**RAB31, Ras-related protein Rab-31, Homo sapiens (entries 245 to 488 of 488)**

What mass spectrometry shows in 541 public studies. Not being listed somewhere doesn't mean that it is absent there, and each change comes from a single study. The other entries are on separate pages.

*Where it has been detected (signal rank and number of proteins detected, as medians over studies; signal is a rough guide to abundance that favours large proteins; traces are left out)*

OV231 cells [#3600 of 7200 (1 study)]
T-REx-293 cells [#4100 of 8900 (1 study)]
colon mucosa [#3100 of 4900 (1 study)]
placenta barrier model [#3700 of 7000 (1 study)]
hippocampus [#2800 of 4100 (1 study)]
induced neurons [#3800 of 7600 (3 studies, 980 to 4700)]
A549 cells (Homo sapiens with Influenza A virus) [#4100 of 8600 (1 study)]
dentate gyrus [#3100 of 4900 (1 study)]
liver [#3600 of 6600 (4 studies, 840 to 5400)]
SaOS-2 cells [#3700 of 7000 (1 study)]
Flp-In T-REx 293 cells [#4000 of 8300 (1 study)]
HFFF-TERT fibroblasts [#3600 of 6900 (2 studies, 3300 to 4000)]
breast [#3400 of 5900 (1 study)]
HPNE cells [#3100 of 4900 (1 study)]
BT-549 cells [#3700 of 7000 (3 studies, 1700 to 4000)]
HK-2 cells [#3000 of 4600 (2 studies, 2900 to 3100)]
MDA-MB-231 cells [#3200 of 5300 (14 studies, middle half 2500 to 4000)]
A549 cells [#3800 of 7400 (9 studies, middle half 3000 to 4200)]
fibroblasts (Homo sapiens with Murine respirovirus) [#3800 of 7300 (1 study)]
MDA-MB-231-LM2 cells [#3300 of 5600 (1 study)]
Huh7 cells [#3900 of 7400 (7 studies, 1900 to 4800)]
MD55A3 cells [#4000 of 7700 (1 study)]
ovarian tumor [#3900 of 7300 (3 studies, 3700 to 5700)]
U-937 cells [#3300 of 5100 (2 studies, 2800 to 3700)]
fibroblasts (Homo sapiens with human cytomegalovirus) [#3700 of 6600 (1 study)]
OV81.2 cells [#3900 of 7200 (1 study)]
ERα-CALUX cells [#3200 of 4700 (1 study)]
iPSC-derived neurons [#4200 of 8100 (2 studies, 3000 to 5400)]
MV4-11 cells [#4000 of 7400 (3 studies, 3000 to 5100)]
HUVEC [#4100 of 7700 (2 studies, 2400 to 5900)]
myotubes [#3300 of 4800 (1 study)]
cervical squamous cell carcinoma cells [#3800 of 6300 (1 study)]
SW1990 cells [#3900 of 7000 (1 study)]
midbrain organoids [#3700 of 6300 (1 study)]
BT-474 cells [#3300 of 4800 (1 study)]
NALM-6 cells [#4300 of 8100 (1 study)]
kidney tubular epithelial cells [#4600 of 9200 (1 study)]
SW1463 cells [#4400 of 8600 (1 study)]
tumor [#3800 of 6200 (1 study)]
HFFF-TERT fibroblasts (Homo sapiens with Human betaherpesvirus 5) [#4000 of 7000 (2 studies)]
A549 cells (Homo sapiens with Simian adenovirus Y25 with Severe acute respiratory syndrome coronavirus 2) [#3800 of 6400 (1 study)]
organotypic epidermis [#3900 of 6700 (1 study)]
HCT116 cells [#4000 of 7200 (5 studies, 2900 to 7100)]
HFFF2 cells [#3900 of 6700 (1 study)]
ARPE-19 cells [#3900 of 6600 (2 studies, 2400 to 5400)]
ML-2 cells [#3700 of 5800 (1 study)]
HFFF2 cells (Homo sapiens with Human betaherpesvirus 5) [#4000 of 6800 (1 study)]
JJN-3 cells [#4400 of 8400 (1 study)]
A549-ACE2 cells (Homo sapiens with Severe acute respiratory syndrome coronavirus 2) [#3800 of 6300 (1 study)]
HEK293T cells [#4100 of 7100 (11 studies, middle half 3500 to 4300)]
HMy2.C1R cells [#4300 of 7700 (1 study)]
HFFF-TERT fibroblasts (Homo sapiens with human cytomegalovirus) [#3700 of 5800 (1 study)]
SCaBER cells [#3600 of 5400 (1 study)]
cultured adipocytes [#3800 of 6000 (1 study)]
H460 cells [#4000 of 6500 (1 study)]
LX-2 cells [#4200 of 7300 (2 studies, 3500 to 4900)]
left atrium [#3600 of 5300 (1 study)]
HFF-1 cells (Homo sapiens with Human betaherpesvirus 5) [#3500 of 5100 (1 study)]
CaOV3 cells [#3500 of 5000 (1 study)]
gingival fibroblasts (Homo sapiens with Human alphaherpesvirus 1) [#3600 of 5200 (1 study)]
KYSE-270 cells [#4500 of 8300 (1 study)]
SK-MEL-147 cells [#4500 of 8000 (1 study)]
A431 cells [#3900 of 6200 (2 studies, 3000 to 4800)]
PL-21 cells [#3800 of 5700 (1 study)]
A549-ACE2 cells [#4000 of 6300 (1 study)]
1BR3-hTERT cells [#4400 of 7400 (1 study)]
HPAC cells [#4100 of 6100 (1 study)]
cholangiocytes [#4500 of 7500 (1 study)]
HEK293 cells [#4400 of 7200 (22 studies, middle half 3600 to 5100)]
LPS141 cells [#4300 of 6600 (1 study)]
D283 Med cells [#5100 of 9600 (1 study)]
CD34+ hematopoietic stem/progenitor cells [#4400 of 7000 (1 study)]
MM1 cells [#4100 of 5900 (1 study)]
induced pluripotent stem cells [#4700 of 7900 (7 studies, 3300 to 6500)]
Mono-Mac-6 cells [#4200 of 6000 (1 study)]
MEL202 R625G-DEG cells [#4800 of 7900 (1 study)]
HFF-1 cells [#4600 of 7200 (2 studies, 3700 to 5500)]
mesenchymal stem cells [#4700 of 7500 (1 study)]
liver endothelial cells [#5100 of 8400 (1 study)]
embryonic stem cells [#4700 of 7200 (3 studies, 3400 to 5100)]
dermal microvascular endothelial cells [#4400 of 6500 (1 study)]
HT-29 cells [#4800 of 7500 (1 study)]
gastric cancer cell lines [#4900 of 7500 (1 study)]
synovial membrane [#4700 of 7000 (1 study)]
foreskin fibroblasts [#4900 of 7200 (1 study)]
kidney endothelial cells [#5300 of 8500 (1 study)]
EBC-1 cells [#4900 of 7100 (1 study)]
lung endothelial cells [#5500 of 8500 (1 study)]
brain endothelial cells [#5500 of 8500 (1 study)]
iPSC-derived neuronal cells [#5200 of 7600 (1 study)]
aortic endothelial cells [#5600 of 8600 (1 study)]
Flp-In 293 cells [#5400 of 7700 (1 study)]
cardiac endothelial cells [#5600 of 8400 (1 study)]
cultured cancer cells [#5600 of 8300 (1 study)]
Merkel cell carcinoma xenograft tumor (Homo sapiens with Mus musculus) [#6500 of 11000 (1 study)]
SK-MEL-28 cells [#6900 of 11000 (1 study)]

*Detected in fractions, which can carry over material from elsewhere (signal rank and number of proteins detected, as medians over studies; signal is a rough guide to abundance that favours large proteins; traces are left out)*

THP-1 macrophages, lipid droplets [#53 of 1600 (1 study)]
SUM159PT cells, lipid droplets [#140 of 620 (1 study)]
A549 cells, late endosomes (Homo sapiens with Influenza A virus) [#900 of 7200 (1 study)]
cardiac progenitor cells, extracellular vesicles [#390 of 1300 (1 study)]
iPSC-derived astrocytes, extracellular vesicles [#650 of 3600 (1 study)]
iPSC-derived astrocytes, extracellular vesicles (Homo sapiens with JC polyomavirus) [#740 of 3600 (1 study)]
P493-6 cells, membranes [#660 of 2700 (1 study)]
PANC-1 cells, extracellular vesicles [#700 of 2500 (1 study)]
engineered vascular tissue, ECM-enriched extract (guanidine) [#1300 of 7800 (1 study)]
spinal cord, synaptoneurosomes [#1100 of 5500 (1 study)]
engineered vascular tissue, soluble extract [#1300 of 8100 (1 study)]
A549 cells, early endosomes (Homo sapiens with Influenza A virus) [#1300 of 7400 (1 study)]
U2OS cells, mitochondrial membranes [#960 of 3600 (1 study)]
HEK293T cells, extracellular vesicles [#1200 of 4200 (1 study)]

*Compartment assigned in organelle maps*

plasma membrane (UniProt gives Golgi and early endosome) [U2OS cells, SGBS adipocytes, SGBS preadipocytes]
endoplasmic reticulum (UniProt gives Golgi and early endosome) [MRC-5 cells, THP-1 cells]

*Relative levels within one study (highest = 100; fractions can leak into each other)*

thyroid cancer cells 100, central nervous system cancer cell lines 68, pleura cancer cell lines 56, upper aerodigestive tract cancer cell lines 41, down to stomach cancer cell lines 6
BT-549 cells 100, SK-BR-3 cells 99, MCF7 cells 65, HCC70 cells 55, down to LCC2 cells 35
SUM149PT cells 100, MDA-MB-157 cells 92, MCF7 cells 82, HCC1143 cells 80, down to CAL-51 cells 33
BT-549 cells 100, MDA-MB-468 cells 78, MDA-MB-231 cells 59, HCC1937 cells 43, down to MDA-MB-453 cells 28
Kupffer cells 100, hepatic stellate cells 24, liver sinusoidal endothelial cells 24, hepatocytes 7
foreskin fibroblasts 100, embryoid bodies 91, embryonic stem cells 42
embryoid bodies 100, foreskin fibroblasts 72, embryonic stem cells 36
SKM-1 cells 100, OCI-AML5 cells 46, THP-1 cells 36, HEL92.1.7 cells 30, down to KG-1a cells 2
COG-LL-356h cells 100, CCRF-SB cells 96, COG-LL-402h cells 60, KOPN-8 cells 57, down to ALL-PO cells 2
SU.86.86 cells 100, KYSE-270 cells 33
iPSC-derived endothelial cells 100, HUVEC 46, induced pluripotent stem cells 15
fractions of trophectoderm stem cells: extracellular vesicles 100, nanovesicles 26
CAL-33 cells 100, SK-N-AS cells 35, HEK293T cells 27, Jurkat cells 17
U2OS cells 100, RPE1 cells 55, HCT116 cells 27, HEK293T cells 25
HuH-6 cells 100, PLC/PRF/5 cells 93, SNU-182 cells 73, SNU-387 cells 70, down to Hep3B cells 6
K562 cells 100, LPS141 cells 82, NCI-H1975 cells 63, NCI-H2030 cells 61, down to SK-MEL-2 cells 17
GAMG cells 100, U2OS cells 52, MCF7 cells 16, Jurkat cells 14, down to A549 cells 5
Huh-6 cells 100, PLC/PRF/5 cells 92, SNU-182 cells 73, HuH-1 cells 70, down to PH5CH-LTm cells 6
GIN28 cells 100, astrocytes 63, GIN31 cells 55, GIN8 cells 50

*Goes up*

human 1BR3-hTERT immortalized fibroblasts; 6 Gy irradiation (48 h) vs untreated, in PBRM1 knockout cells: 1.6-fold (n=2)
human acute myeloid leukaemia cells; TGS1 knockdown vs control shRNA: 2-fold (n=3)
extracellular vesicles isolated from human amniotic fluid; term vs second trimester gestation: 6-fold (n=6)
primary B cells isolated from human peripheral blood and cultured; EBV infection (4 days) vs uninfected: 1.6-fold (n=3)
primary B cells isolated from human peripheral blood and cultured; EBV infection (7 days) vs uninfected: 1.9-fold (n=3)
primary B cells isolated from human peripheral blood and cultured; EBV infection (14 days) vs uninfected: 1.9-fold (n=3)
human bone marrow-derived mesenchymal stromal cells expanded in culture; adipogenic differentiation (14 days) vs undifferentiated: 2.3-fold (n=5)
surgically resected breast tissue from patients with triple-negative breast cancer; triple-negative breast tumor vs matched adjacent non-tumor tissue: 2.3-fold (n=9)
human BT-549 breast cancer cells vs human MCF-10A breast epithelial cells; BT-549 triple-negative breast cancer cells vs non-tumorigenic MCF-10A cells: 12-fold (n=9)
10-week cortical organoids differentiated from human induced pluripotent stem cells vs human induced pluripotent stem cells (UCLiOO017-A-1 line); cortical organoids (IDMA medium) vs undifferentiated iPSCs: 2.8-fold (n=3)
10-week cortical organoids differentiated from human induced pluripotent stem cells vs human induced pluripotent stem cells (UCLiOO017-A-1 line); cortical organoids (BrainPhys medium) vs undifferentiated iPSCs: 3.4-fold (n=3)
cultured human cells (FamC set); Torin plus ATR inhibitor vs Torin alone: 1.4-fold (n=4)
cultured human cells (FamB set); Torin plus ATR inhibitor vs Torin alone: 1.5-fold (n=4)
embryoid bodies differentiated from human hi12 iPSCs vs human hi12 induced pluripotent stem cells; embryoid bodies vs iPSCs: 1.3-fold (n=3)
embryoid bodies differentiated from human H9 embryonic stem cells vs human H9 embryonic stem cells; embryoid body differentiation vs undifferentiated stem cells: 2.1-fold (n=3)
embryoid bodies differentiated from human HS980 embryonic stem cells vs human HS980 embryonic stem cells; embryoid body differentiation vs undifferentiated stem cells: 2.8-fold (n=3)
human HCT116 colorectal cancer cells; BRG1 knockout after 8 months vs early time point: 2.3-fold (n=2)
human HEK293 cells; COX6B1 knockout vs wild type: 1.7-fold (n=3)
human HEK293T cells; chronic heat stress 39 °C for 4 days vs 37 °C, Hsp90α knockout: 1.6-fold (n=3)
human HEK293T cells; chronic heat stress 39 °C for 4 days vs 37 °C, Hsp90β knockout: 1.5-fold (n=3)
human HEK293T cells; MG132 vs DMSO in cysteine-free medium: 2.4-fold (n=4)
CD34-positive hematopoietic stem cells from mobilized peripheral blood of healthy donors, expanded in vitro; 14 days on 2D polystyrene vs day 0: 2.3-fold (n=4)
CD34-positive hematopoietic stem cells from mobilized peripheral blood of healthy donors, expanded in vitro; 14 days on 3D PDMS scaffolds vs day 0: 2.2-fold (n=4)
human HFF-1 foreskin fibroblasts; HCMV infection (72 h) vs mock, in wild-type cells: 1.7-fold (n=4)
human Huh7 cells; 10 µM DUBTAC A1 (48 h) vs DMSO: 1.9-fold (n=3)
human hiPSC-derived Ngn2-induced neurons vs human hiPSCs; Ngn2-induced neurons (18 days) vs hiPSCs: 3.1-fold (n=2)
human iPSC-derived cells carrying doxycycline-inducible NGN2, cultured feeder-free; day 7 of neuronal induction vs undifferentiated iPSCs: 1.7-fold (n=3)
human iPSC-derived cells carrying doxycycline-inducible NGN2, cultured feeder-free; day 14 of neuronal induction vs undifferentiated iPSCs: 1.6-fold (n=3)
human iPSC-derived endothelial cells vs human induced pluripotent stem cells; iPSC-derived endothelial cells (day 21) vs undifferentiated iPSCs: 6.3-fold (n=3)
human induced pluripotent stem cells differentiated into keratinocytes in culture; day 17 of differentiation vs day 0: 2-fold (n=5)
human KOLF2.1J iPSCs differentiated into neurons in culture; day 7 of neuronal differentiation vs undifferentiated iPSCs: 38-fold (n=5)
human KOLF2.1J iPSCs differentiated into neurons in culture; day 10 of neuronal differentiation vs undifferentiated iPSCs: 21-fold (n=5)
human KOLF2.1J iPSCs differentiated into neurons in culture; day 14 of neuronal differentiation vs undifferentiated iPSCs: 44-fold (n=5)
human KOLF2.1J iPSCs differentiated into neurons in culture; day 21 of neuronal differentiation vs undifferentiated iPSCs: 85-fold (n=5)
human KOLF2.1J iPSCs differentiated into neurons in culture; day 28 of neuronal differentiation vs undifferentiated iPSCs: 150-fold (n=5)
human iPSC-derived (KOLF2.1J) neurons differentiated for 21 days; H1N1 (MOI 5, 48 h) vs mock infection: 1.6-fold (n=3)
lysosomes isolated by Lyso-IP from human K562 CRISPRi cells (total lysosomal extract); MYLIP knockdown vs non-targeting control: 1.4-fold (n=3)
immortalized human KM155C25 skeletal muscle satellite cells; differentiation day 4 (96 h) vs proliferating myoblasts (day -1): 1.4-fold (n=3)
membrane proteins from human lung adenocarcinoma cell lines; CL1-5 cell line vs CL1-0 cell line: 3.4-fold (n=3)
human MCF10A cells; TGF-β1 (10 days) vs untreated: 1.4-fold (n=2)
human MDA-MB-231 breast cancer cells vs human MCF-10A breast epithelial cells; MDA-MB-231 triple-negative breast cancer cells vs non-tumorigenic MCF-10A cells: 6.2-fold (n=9)
extracellular vesicles secreted by human MOLM-14 acute myeloid leukemia cells; 100 nM crenolanib vs DMSO control: 1.4-fold (n=3)
extracellular vesicles secreted by human MOLM-14 acute myeloid leukemia cells; 10 nM crenolanib plus 50 nM HPI-1 vs DMSO control: 1.4-fold (n=3)
human NCI-H1944 lung adenocarcinoma cells; IFN-γ (48 h) vs no IFN-γ, both with negative control siRNA: 1.3-fold (n=3)
human PANC-1 pancreatic cancer cells; RMC-7977 (168 h) vs DMSO: 1.5-fold (n=3)
human RD-ES Ewing sarcoma cells with doxycycline-inducible EWSR1-FLI1 shRNA; doxycycline-induced EWSR1-FLI1 knockdown vs untreated: 1.8-fold (n=3)
human ReNcell neural stem cells differentiated into neurons; day 18 vs day 0 of neuronal induction, 2D culture: 1.9-fold (n=2)
human ReNcell neural stem cells differentiated into neurons; day 8 vs day 0 of neuronal induction, 3D culture: 1.6-fold (n=2)
human ReNcell neural stem cells differentiated into neurons; day 18 vs day 0 of neuronal induction, 3D culture: 1.9-fold (n=2)
human RPE1 cells arrested in G1 with palbociclib; palbociclib 6 days vs 2 days: 1.4-fold (n=3)
human SKBR3 cells; 10-fold excess cysteine vs complete medium (24 h): 1.9-fold (n=3)
full-thickness skin biopsies from leg wounds of healthy older adults; 2 days after wounding vs 1 day after wounding: 2.1-fold (n=14)
full-thickness skin biopsies from leg wounds of healthy older adults; 7 days after wounding vs 1 day after wounding: 1.6-fold (n=14)
sonicate fluid from arthroplasty components removed at revision surgery from people; periprosthetic joint infection vs non-infectious arthroplasty failure: 6.1-fold (n=24)
culture supernatant of human THP-1 cells; TNF plus cycloheximide (4 h) vs before treatment: quantified only in 4 h (n=4)
PMA-differentiated human THP-1 macrophages vs human THP-1 cells; PMA-differentiated M0 macrophages vs undifferentiated THP-1 monocytes: 3.1-fold (n=3)
human U1 promonocytic cells latently infected with HIV-1; prostratin vs untreated: 1.3-fold (n=3)
human U1 promonocytic cells latently infected with HIV-1; DON vs untreated: 1.5-fold (n=3)
human U1 promonocytic cells latently infected with HIV-1; DON plus prostratin vs untreated: 1.5-fold (n=3)
human umbilical vein endothelial cells (HUVEC) cultured under flow or static conditions; laminar shear stress vs static: 1.5-fold (n=4)
human UM-Chor1 chordoma cells expressing Cas9; TBXT-inhibiting DARPin D4 vs control DARPin E3_5, both with non-targeting sgRNA: 2.6-fold (n=3)
human UM-Chor1 chordoma cells expressing Cas9; TBXT-inhibiting DARPin D4 vs control DARPin E3_5, both with IGFBP3 knockout: 2.7-fold (n=3)

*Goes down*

human neural stem cells differentiated in culture for 14 days vs human neural stem cells in culture; 14 days of differentiation (PBS) vs undifferentiated: 1.7-fold (n=3)
adipocytes differentiated in culture from stromal vascular fraction cells of human subcutaneous adipose tissue; rosiglitazone vs solvent control: 1.8-fold (n=7)
human HCC827 lung adenocarcinoma cells; gefitinib-resistant HCC827/GR vs parental HCC827: 2-fold (n=3)
human HDMB03 Group 3 medulloblastoma cells; SMARCA4 knockdown vs control: 3.1-fold (n=4)
human HEK293 Flp-In T-REx cells; ATP5MG-tFT vs ILE-Deg-tFT expression: quantified only in ILE-Deg-tFT (n=4)
hepatic progenitor cells (day 9 of differentiation) derived from human embryonic stem cells; HNF4A DNA-binding domain deletion vs wild type, at day 9: quantified only in Day 9 WT (n=4)
hepatic progenitor cells (day 9 of differentiation) derived from human embryonic stem cells; HNF4A SUMO consensus motif mutant (K365R, D367A) vs wild type, at day 9: quantified only in Day 9 WT (n=4)
NP-40-soluble fraction of human IMR90 lung fibroblasts; replicative senescent vs proliferative: 1.6-fold (n=4)
NP-40-soluble fraction of human IMR90 lung fibroblasts; replicative senescent vs proliferative, both ATP-supplemented: 1.5-fold (n=4)
induced hepatocytes differentiated from human iPSCs in culture vs human induced pluripotent stem cells; induced hepatocytes vs iPSCs, both control: 1.6-fold (n=5)
H9 human embryonic stem cells differentiating into induced neurons by NGN2 induction; day 4 vs day 0 of neuronal differentiation: 2.4-fold (n=2)
H9 human embryonic stem cells differentiating into induced neurons by NGN2 induction; day 6 vs day 0 of neuronal differentiation: 3.3-fold (n=2)
H9 human embryonic stem cells differentiating into induced neurons by NGN2 induction; day 8 vs day 0 of neuronal differentiation: 3.1-fold (n=2)
H9 human embryonic stem cells differentiating into induced neurons by NGN2 induction; day 10 vs day 0 of neuronal differentiation: 3-fold (n=2)
H9 human embryonic stem cells differentiating into induced neurons by NGN2 induction; day 12 vs day 0 of neuronal differentiation: 3-fold (n=2)
human induced pluripotent stem cells 201B7 vs human dermal fibroblasts HDF1388 in culture; iPSC 201B7 vs parental dermal fibroblasts: 4.5-fold (n=3)
human iPSC-derived cardiomyocytes; day 60 vs day 5 of maturation, cTnC D65A mutant: 5.7-fold (n=3)
human KGN granulosa tumor cells; PUM2 siRNA vs non-targeting siRNA: 1.6-fold (n=3)
fresh-frozen tumour tissue from patients with liver or bile duct cancers; hepatocellular carcinoma vs intrahepatic cholangiocarcinoma on normal liver: 2-fold (n=6)
early-stage non-small cell lung cancer tumours; large cell neuroendocrine carcinoma vs adenocarcinoma: 1.4-fold (n=10)
primary human myotubes differentiated in culture from skeletal muscle myoblasts in serum-free medium; day 10 vs day 1 of differentiation, with IGF1: 2.1-fold (n=4)
neurons differentiated from human pluripotent stem cells; fragile X syndrome vs control: 1.7-fold (n=4)
in vitro differentiated human SGBS adipocytes; rosiglitazone vs DMSO (4 days): 1.7-fold (n=4)
in vitro differentiated human SGBS adipocytes; 10 µM TBBPS vs DMSO (4 days): 1.8-fold (n=4)
in vitro differentiated human SGBS adipocytes; 10 µM TCBPS vs DMSO (4 days): 1.7-fold (n=4)
in vitro differentiated human SGBS adipocytes; rosiglitazone vs DMSO (8 days): 1.8-fold (n=3); this study has 2 more such comparisons
human SH-SY5Y neuroblastoma cells; differentiated vs undifferentiated, wild type: quantified only in Undiff WT (n=3)
sputum of adults and adolescents; elexacaftor/tezacaftor/ivacaftor therapy (3 months) vs before therapy, in cystic fibrosis: 1.7-fold (n=33)
sputum of adults and adolescents; primary ciliary dyskinesia vs cystic fibrosis before therapy: 1.7-fold (n=29)

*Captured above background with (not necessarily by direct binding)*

anti-FLAG pull-downs from human AC16 cardiomyocytes; FLAG-PLIN5 pull-down vs FLAG-β-Gal pull-down: quantified only in PLIN5 wt IP (n=3)
anti-FLAG pull-downs from human HaCaT keratinocytes expressing FLAG-tagged dengue virus envelope protein; wild-type envelope pull-down vs control pull-down: 3.7-fold (n=3)
anti-FLAG pull-downs from mitochondria of human HEK293T cells; TOMM22-FLAG pull-down vs empty vector pull-down, both after tBu-PhoX crosslinking: quantified only in TOMM22-FLAG crosslinked (n=5)
anti-FLAG pull-downs from human Huh7 cells expressing FLAG-tagged dengue virus envelope protein; wild-type envelope pull-down vs control pull-down: 11-fold (n=3)

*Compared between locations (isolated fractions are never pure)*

Homo sapiens A549 cells; late vs early endosomes, infected without amphotericin B: 1.6-fold higher (n=3)
extracellular vesicles isolated by density gradient from postmortem brain tissue of individuals with Alzheimer's disease; density fraction 4 (endo-lysosomal-enriched EVs) vs fraction 1 (plasma membrane-enriched EVs): 3.2-fold higher (n=8)
extracellular vesicles isolated by density gradient from postmortem brain tissue of individuals with Alzheimer's disease; density fraction 8 vs fraction 1: 2.1-fold higher (n=5)
Homo sapiens cardiac progenitor cells extracellular vesicles; P1 subpopulation vs unfractionated bulk sEVs: 2.2-fold higher (n=4)
small extracellular vesicles from human cardiac progenitor cell cultures, SEC-separated; P1 vs P2 subpopulation: 1.7-fold higher (n=4)
Homo sapiens; foreskin fibroblasts vs H9 embryonic stem cells: 2.4-fold higher (n=3)
Homo sapiens; foreskin fibroblasts vs HS980 embryonic stem cells: 2-fold higher (n=3)
Homo sapiens; hepatic stellate cells vs hepatocytes: 3.9-fold higher (n=3)
Homo sapiens; HepG2 cells vs PH5CH hepatocytes: 3-fold lower (n=3)
Homo sapiens; HUVECs vs iPSCs: 3-fold higher (n=3)
sorted cells of the IDH1-mutant astrocytoma-derived line LGG275 after growth factor withdrawal; CD44-negative GLAST-negative oligodendrocyte-like cells vs CD44-positive GLAST-positive astrocyte-like cells: 1.6-fold lower (n=3)
Homo sapiens; liver sinusoidal endothelial cells vs hepatocytes: 3.7-fold higher (n=3)
Homo sapiens; stroma vs tumor epithelium: 1.6-fold higher (n=15)
Homo sapiens; skull vs vertebra: 1.9-fold lower (n=15)
Homo sapiens trophectoderm stem cells; extracellular vesicles vs whole cell lysate: 9.6-fold higher (n=6)

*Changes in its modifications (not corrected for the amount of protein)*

S36 phosphorylation (Q13636): human pluripotent stem cells differentiating into cerebral organoids; 4 days vs 0 min of differentiation: 1.5-fold lower (n=4)
S36 phosphorylation (Q13636): human pluripotent stem cells differentiating into cerebral organoids; 8 days vs 0 min of differentiation: 1.3-fold lower (n=4)
T38 phosphorylation (Q13636): human OVCAR-8 ovarian cancer cells; brigatinib (2.5 µM, 24 h) vs untreated: 1.5-fold higher (n=3)